# Daphnia magna Kinase c delta type (APZ42_016098)

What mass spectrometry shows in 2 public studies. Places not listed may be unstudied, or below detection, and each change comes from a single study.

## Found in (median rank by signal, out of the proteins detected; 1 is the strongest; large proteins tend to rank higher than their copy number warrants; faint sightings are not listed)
- gut  no. 190 of 5000 (1 study)
- whole body  no. 560 of 4400 (1 study)
- whole organism  no. 490 of 2300 (1 study)